== Farnesyl pyrophosphate synthase (Fpps), Drosophila melanogaster ==

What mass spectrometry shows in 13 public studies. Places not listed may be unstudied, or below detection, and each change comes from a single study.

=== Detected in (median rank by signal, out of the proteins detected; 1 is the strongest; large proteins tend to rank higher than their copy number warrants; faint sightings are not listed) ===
• S2R+ cells: #360 of 4200 (1 study)
• S2 cells (Drosophila melanogaster with Cricket paralysis virus): #590 of 1400 (1 study)
• midgut: #700 of 1900 (2 studies, 350 to 1100)
• S2 cells: #610 of 1400 (1 study)
• testis: #1200 of 5700 (1 study)
• larva: #1300 of 5100 (2 studies)
• flight muscle: #1000 of 2200 (1 study)
• embryo: #870 of 1600 (1 study)
• whole body: #1500 of 4300 (2 studies, 1100 to 1800)
• prepupa: #2400 of 6900 (1 study)
• head: #2900 of 5800 (2 studies, 2300 to 3500)

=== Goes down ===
• Drosophila S2R+ cells | Fl(2)d knockdown vs lacZ control knockdown | 1.6× (n=4)

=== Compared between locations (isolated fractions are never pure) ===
• Drosophila melanogaster | jump muscle vs flight muscle | 3.4× lower (n=2)